yxjG – Uncharacterized protein YxjG, Bacillus subtilis

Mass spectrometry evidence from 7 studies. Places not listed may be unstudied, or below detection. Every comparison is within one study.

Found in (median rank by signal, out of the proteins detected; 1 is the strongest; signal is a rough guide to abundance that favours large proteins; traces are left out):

- pellicle biofilm	no. 43 of 2500 (1 study)
- cultured cells	no. 460 of 1700 (4 studies, 90 to 1200)

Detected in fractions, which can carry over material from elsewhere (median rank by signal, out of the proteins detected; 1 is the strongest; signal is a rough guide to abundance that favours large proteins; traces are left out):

- cultured cells, cytosol	no. 100 of 930 (2 studies, 62 to 140)

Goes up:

- transition phase vs late exponential phase, wild type — Bacillus subtilis 168 cells grown in LB — 2.7x (n=4)
- transition phase vs late exponential phase, ymcA deletion — Bacillus subtilis 168 cells grown in LB — quantified only in ΔymcA transition (n=4)

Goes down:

- ymcA deletion vs wild type, late exponential phase — Bacillus subtilis 168 cells grown in LB — quantified only in WT late exp. (n=4)